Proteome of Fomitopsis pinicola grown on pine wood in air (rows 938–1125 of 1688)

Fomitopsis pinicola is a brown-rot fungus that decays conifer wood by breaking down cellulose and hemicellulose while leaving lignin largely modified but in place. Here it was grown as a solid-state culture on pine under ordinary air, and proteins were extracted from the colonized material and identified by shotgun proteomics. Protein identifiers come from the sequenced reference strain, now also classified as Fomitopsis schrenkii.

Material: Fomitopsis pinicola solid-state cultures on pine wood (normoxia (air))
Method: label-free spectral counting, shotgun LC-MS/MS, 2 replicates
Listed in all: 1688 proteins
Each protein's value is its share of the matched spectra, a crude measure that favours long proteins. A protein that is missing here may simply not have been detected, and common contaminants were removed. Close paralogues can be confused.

WD40 repeat-like protein (FOMPIDRAFT_1061466): 0.027%; Nuclear pore complex protein NUP96 C-terminal domain-containing protein (FOMPIDRAFT_1118865): 0.027%; 1,3-beta-glucan synthase (FOMPIDRAFT_78799): 0.027%; DUF3074 domain-containing protein (FOMPIDRAFT_1136399): 0.027%; NAD-binding protein (FOMPIDRAFT_137299): 0.025%; PRP1 splicing factor N-terminal domain-containing protein (FOMPIDRAFT_1155763): 0.025%; Aldehyde dehydrogenase domain-containing protein (FOMPIDRAFT_127176): 0.025%; glutaryl-CoA dehydrogenase (ETF) (FOMPIDRAFT_99347): 0.025%; AP-2 complex subunit alpha (FOMPIDRAFT_135149): 0.025%; NAD-binding protein (FOMPIDRAFT_161484): 0.025%; V-type proton ATPase subunit C (FOMPIDRAFT_135508): 0.025%; Mitochondrial carrier (FOMPIDRAFT_1021863): 0.025%; COP9 signalosome complex subunit 2 (FOMPIDRAFT_1028754): 0.025%; DUF1692-domain-containing protein (FOMPIDRAFT_1056111): 0.025%; Tryptophan--tRNA ligase, cytoplasmic (FOMPIDRAFT_1148727): 0.025%; Nitroreductase domain-containing protein (FOMPIDRAFT_1025316): 0.025%; Flavin reductase like domain-containing protein (FOMPIDRAFT_38483): 0.025%; FAD/NAD-binding domain-containing protein (FOMPIDRAFT_152902): 0.025%; Uncharacterized protein (FOMPIDRAFT_54144): 0.025%; Fungal lipase-type domain-containing protein (FOMPIDRAFT_1021547): 0.025%.
BAR-domain-containing protein (FOMPIDRAFT_1026541): 0.025%; Uncharacterized protein (FOMPIDRAFT_42267): 0.025%; Galactose mutarotase-like protein (FOMPIDRAFT_1155225): 0.025%; NAD-binding protein (FOMPIDRAFT_134876): 0.025%; Arp2/3 complex 20 kDa (FOMPIDRAFT_1031868): 0.025%; Splicing factor U2AF subunit (FOMPIDRAFT_1134127): 0.025%; RNA helicase (FOMPIDRAFT_48557): 0.025%; Protein farnesyltransferase subunit beta (FOMPIDRAFT_1026539): 0.025%; Profilin (FOMPIDRAFT_1021623): 0.025%; NAD-binding protein (FOMPIDRAFT_46859): 0.025%; BAR domain-containing protein (FOMPIDRAFT_1026260): 0.025%; Mitochondrial import receptor subunit TOM20 (FOMPIDRAFT_1022232): 0.025%; Protein kinase domain-containing protein (FOMPIDRAFT_1039674): 0.025%; SEC7 domain-containing protein (FOMPIDRAFT_100615): 0.025%; pectinesterase (FOMPIDRAFT_55277): 0.025%; Carbohydrate esterase family 16 protein (FOMPIDRAFT_58292): 0.025%; Uncharacterized protein (FOMPIDRAFT_1032847): 0.025%; SAM-dependent methyltransferase Erg6/SMT-type domain-containing protein (FOMPIDRAFT_1023699): 0.025%; DNA helicase (FOMPIDRAFT_161571): 0.024%; Carbonic anhydrase (FOMPIDRAFT_1029646): 0.024%.
Guanine nucleotide-binding protein subunit alpha (FOMPIDRAFT_1034807): 0.024%; Eukaryotic translation initiation factor 3 subunit F (FOMPIDRAFT_1151491): 0.023%; non-specific serine/threonine protein kinase (FOMPIDRAFT_1046722): 0.023%; chitin deacetylase (FOMPIDRAFT_148786): 0.023%; Uncharacterized protein (FOMPIDRAFT_1022608): 0.023%; asparagine synthase (glutamine-hydrolyzing) (FOMPIDRAFT_1154940): 0.023%; Dimethylaniline monooxygenase (FOMPIDRAFT_53356): 0.023%; Ribosomal protein L22e (FOMPIDRAFT_1140590): 0.023%; Amidohydrolase-related domain-containing protein (FOMPIDRAFT_124868): 0.023%; Riboflavin synthase (FOMPIDRAFT_1025294): 0.023%; non-specific serine/threonine protein kinase (FOMPIDRAFT_1149531): 0.023%; mRNA 3'-end-processing protein RNA14 (FOMPIDRAFT_1163712): 0.023%; Mnn4-regulates the mannosylphosphorylation (FOMPIDRAFT_131244): 0.023%; Uncharacterized protein (FOMPIDRAFT_1164916): 0.023%; NAD-binding protein (FOMPIDRAFT_99835): 0.023%; Major facilitator superfamily (MFS) profile domain-containing protein (FOMPIDRAFT_1021676): 0.023%; HMG box domain-containing protein (FOMPIDRAFT_1026247): 0.023%; carbonic anhydrase (FOMPIDRAFT_1061009): 0.023%; Glutamine synthetase (FOMPIDRAFT_1056087): 0.023%; Signal recognition particle 54 kDa protein (FOMPIDRAFT_1042441): 0.023%.
Dienelactone hydrolase domain-containing protein (FOMPIDRAFT_1113931): 0.023%; Ribosome assembly protein 1 (FOMPIDRAFT_1111715): 0.023%; GOLD domain-containing protein (FOMPIDRAFT_1160641): 0.023%; Cytochrome P450 (FOMPIDRAFT_87477): 0.023%; phosphoserine transaminase (FOMPIDRAFT_1126374): 0.023%; NAD-binding protein (FOMPIDRAFT_1037691): 0.023%; Ribosomal protein L34e (FOMPIDRAFT_1025397): 0.023%; Uncharacterized protein (FOMPIDRAFT_72744): 0.023%; AB hydrolase-1 domain-containing protein (FOMPIDRAFT_1030660): 0.023%; methylcrotonoyl-CoA carboxylase (FOMPIDRAFT_1117366): 0.023%; Succinate--CoA ligase (FOMPIDRAFT_1028344): 0.023%; Cytochrome P450 (FOMPIDRAFT_1045390): 0.023%; ATP synthase subunit 4 (FOMPIDRAFT_1026233): 0.023%; 3-oxoacyl-[acyl-carrier-protein] reductase (FOMPIDRAFT_86454): 0.023%; Endoplasmic reticulum protein (FOMPIDRAFT_1024353): 0.023%; NAD-binding protein (FOMPIDRAFT_73828): 0.023%; ATP synthase subunit alpha (FOMPIDRAFT_159392): 0.023%; COP9 signalosome complex subunit 5 (FOMPIDRAFT_1025013): 0.023%; Lon protease homolog (FOMPIDRAFT_1128714): 0.022%; Exportin-T (FOMPIDRAFT_1020008): 0.022%.
Urease (FOMPIDRAFT_1059782): 0.022%; Major facilitator superfamily (MFS) profile domain-containing protein (FOMPIDRAFT_1049619): 0.022%; Proteasome subunit beta (FOMPIDRAFT_144359): 0.022%; RNA polymerase II-associated protein (FOMPIDRAFT_1057960): 0.022%; Orotidine 5'-phosphate decarboxylase (FOMPIDRAFT_1115206): 0.022%; Uncharacterized protein (FOMPIDRAFT_124342): 0.022%; 5'-Nucleotidase C-terminal domain-containing protein (FOMPIDRAFT_1044341): 0.022%; E3 ubiquitin-protein ligase (FOMPIDRAFT_1124145): 0.022%; Serine-threonine kinase receptor-associated protein (FOMPIDRAFT_41601): 0.022%; UNC-45/Cro1/She4 central domain-containing protein (FOMPIDRAFT_158901): 0.022%; Insulin-degrading enzyme (FOMPIDRAFT_70874): 0.022%; COP9 signalosome complex subunit 6 (FOMPIDRAFT_1024332): 0.022%; Peptidase A1 domain-containing protein (FOMPIDRAFT_1022024): 0.022%; Methyltransferase domain-containing protein (FOMPIDRAFT_1025528): 0.022%; NAD-binding protein (FOMPIDRAFT_79861): 0.022%; NIPSNAP domain-containing protein (FOMPIDRAFT_1022459): 0.022%; RNI-like protein (FOMPIDRAFT_1031938): 0.022%; Phosphoglycerate mutase-like protein (FOMPIDRAFT_1022123): 0.022%; Acetyltransferase component of pyruvate dehydrogenase complex (FOMPIDRAFT_1022106): 0.022%; O-acetylhomoserine ami (FOMPIDRAFT_1053367): 0.022%.
Clavaminate synthase-like protein (FOMPIDRAFT_1023045): 0.022%; Carboxylic ester hydrolase (FOMPIDRAFT_1156199): 0.022%; PARP-type domain-containing protein (FOMPIDRAFT_1038644): 0.022%; Rho-GAP domain-containing protein (FOMPIDRAFT_1023391): 0.022%; Small nuclear ribonucleoprotein Sm D1 (FOMPIDRAFT_1033080): 0.022%; UTP--glucose-1-phosphate uridylyltransferase (FOMPIDRAFT_1047699): 0.022%; Striatin N-terminal domain-containing protein (FOMPIDRAFT_61493): 0.022%; Inosine-5'-monophosphate dehydrogenase (FOMPIDRAFT_1123851): 0.022%; DUF1688-domain-containing protein (FOMPIDRAFT_1121350): 0.022%; NADP-dependent oxidoreductase domain-containing protein (FOMPIDRAFT_91744): 0.022%; quinol--cytochrome-c reductase (FOMPIDRAFT_1023471): 0.022%; Uncharacterized protein (FOMPIDRAFT_90068): 0.022%; FK506-binding protein (FOMPIDRAFT_1024919): 0.022%; Beta-mannosidase A (FOMPIDRAFT_63334): 0.021%; Ubiquitin carboxyl-terminal hydrolase (FOMPIDRAFT_1038210): 0.021%; F-actin-capping protein subunit alpha (FOMPIDRAFT_152003): 0.021%; non-reducing end alpha-L-arabinofuranosidase (FOMPIDRAFT_47951): 0.021%; Aldehyde dehydrogenase (FOMPIDRAFT_62497): 0.021%; U4/U6 snRNA-associated-splicing factor PRP24 (FOMPIDRAFT_1024621): 0.02%; Myosin-1 (FOMPIDRAFT_1025302): 0.02%.
RNA helicase (FOMPIDRAFT_54701): 0.02%; Pep3/Vps18/deep orange domain-containing protein (FOMPIDRAFT_1058332): 0.02%; rRNA adenine N(6)-methyltransferase (FOMPIDRAFT_1025135): 0.02%; Very-long-chain (3R)-3-hydroxyacyl-CoA dehydratase (FOMPIDRAFT_1021776): 0.02%; pectinesterase (FOMPIDRAFT_129155): 0.02%; NAD(+) diphosphatase (FOMPIDRAFT_1034793): 0.02%; L-dopachrome isomerase (FOMPIDRAFT_96354): 0.02%; peptidylprolyl isomerase (FOMPIDRAFT_1027828): 0.02%; Amidase domain-containing protein (FOMPIDRAFT_1116650): 0.02%; Cytoplasmic protein (FOMPIDRAFT_1117985): 0.02%; NAD-binding protein (FOMPIDRAFT_162706): 0.02%; GED domain-containing protein (FOMPIDRAFT_1034335): 0.02%; Eukaryotic translation initiation factor 3 subunit G (TIF35): 0.02%; Phosphoglycerate mutase-like protein (FOMPIDRAFT_55544): 0.02%; Cation-transporting P-type ATPase N-terminal domain-containing protein (FOMPIDRAFT_41618): 0.02%; Pre-mRNA-splicing factor SYF1 (FOMPIDRAFT_1154552): 0.02%; Vacuolar protein sorting-associated protein 35 (FOMPIDRAFT_1025930): 0.02%; Adenosine 5'-monophosphoramidase HNT1 (FOMPIDRAFT_1025729): 0.02%; Ca3427-like PBP 2 domain-containing protein (FOMPIDRAFT_147903): 0.02%; Uncharacterized protein (FOMPIDRAFT_1044419): 0.02%.
beta-glucosidase (FOMPIDRAFT_48442): 0.02%; Carboxypeptidase (FOMPIDRAFT_1123869): 0.02%; Glycylpeptide N-tetradecanoyltransferase (FOMPIDRAFT_1032890): 0.02%; Cytochrome P450 (FOMPIDRAFT_129534): 0.02%; Major facilitator superfamily (MFS) profile domain-containing protein (FOMPIDRAFT_1129566): 0.02%; Nuclear pore complex protein (FOMPIDRAFT_1044042): 0.02%; Rab-type small GTP-binding protein (FOMPIDRAFT_1024774): 0.02%; Chromo domain-containing protein (FOMPIDRAFT_1121337): 0.02%; Methyltransferase (FOMPIDRAFT_152766): 0.02%; AB hydrolase-1 domain-containing protein (FOMPIDRAFT_1050327): 0.02%; Purine nucleoside phosphorylase (FOMPIDRAFT_1022542): 0.02%; SCP2 domain-containing protein (FOMPIDRAFT_1029896): 0.02%; PSP1 C-terminal domain-containing protein (FOMPIDRAFT_1124226): 0.02%; Oligosaccharyl transferase subunit OST3/OST6 family (FOMPIDRAFT_1154953): 0.02%; Probable electron transfer flavoprotein subunit beta (FOMPIDRAFT_161351): 0.02%; MoaB/Mog domain-containing protein (FOMPIDRAFT_1025409): 0.02%; protein disulfide-isomerase (FOMPIDRAFT_1051692): 0.019%; NAD-binding protein (FOMPIDRAFT_127491): 0.019%; Uncharacterized protein (FOMPIDRAFT_1126211): 0.019%; Dipeptidase (FOMPIDRAFT_1025455): 0.018%.
Acetyl-CoA synthetase-like protein (FOMPIDRAFT_1024545): 0.018%; PCI domain-containing protein (FOMPIDRAFT_1147641): 0.018%; Protein arginine N-methyltransferase (FOMPIDRAFT_1111331): 0.018%; Isocitrate lyase (FOMPIDRAFT_1022413): 0.018%; P-loop containing nucleoside triphosphate hydrolase protein (FOMPIDRAFT_1157451): 0.018%; Eisosome component PIL1-domain-containing protein (FOMPIDRAFT_153426): 0.018%; Zn(2)-C6 fungal-type domain-containing protein (FOMPIDRAFT_1034579): 0.018%; ubiquitinyl hydrolase 1 (FOMPIDRAFT_72574): 0.018%; Glucose-methanol-choline oxidoreductase N-terminal domain-containing protein (FOMPIDRAFT_156775): 0.018%; N-acetyl-D-glucosamine kinase (FOMPIDRAFT_1033959): 0.018%; GST C-terminal domain-containing protein (FOMPIDRAFT_1022961): 0.018%; Uncharacterized protein (FOMPIDRAFT_1044501): 0.018%; Ferrochelatase (FOMPIDRAFT_81168): 0.018%; NAD-binding protein (FOMPIDRAFT_60996): 0.018%; Glucoamylase (FOMPIDRAFT_154119): 0.018%; BD-FAE-like domain-containing protein (FOMPIDRAFT_1022891): 0.018%; DUF1479-domain-containing protein (FOMPIDRAFT_1027188): 0.018%; FAD dependent oxidoreductase domain-containing protein (FOMPIDRAFT_1022029): 0.018%; Citrate synthase (FOMPIDRAFT_133217): 0.018%; Cytochrome c domain-containing protein (FOMPIDRAFT_1021297): 0.018%.
NADPH:adrenodoxin oxidoreductase, mitochondrial (FOMPIDRAFT_1079005): 0.018%; AAA+ ATPase domain-containing protein (FOMPIDRAFT_1021144): 0.018%; Autophagy protein 5 (FOMPIDRAFT_1039826): 0.018%; Arrestin C-terminal-like domain-containing protein (FOMPIDRAFT_1021831): 0.018%; DUF4243 domain-containing protein (FOMPIDRAFT_1112187): 0.018%; Actin-like ATPase domain-containing protein (FOMPIDRAFT_1036486): 0.018%; Peptidase A1 domain-containing protein (FOMPIDRAFT_60461): 0.018%; Arf-GAP domain-containing protein (FOMPIDRAFT_1025735): 0.018%.